# argS Arginine--tRNA ligase, Mycolicibacterium smegmatis

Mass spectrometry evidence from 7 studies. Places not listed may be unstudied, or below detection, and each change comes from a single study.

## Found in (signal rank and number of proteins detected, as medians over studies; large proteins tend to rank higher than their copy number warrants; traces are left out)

  cultured cells; #310 of 3200 (6 studies, 120 to 460)

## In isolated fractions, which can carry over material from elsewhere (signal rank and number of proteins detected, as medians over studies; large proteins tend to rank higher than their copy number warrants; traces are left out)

  cultured cells, soluble fraction; #68 of 1600 (1 study)
  cultured cells, ribosomes; #910 of 3100 (1 study)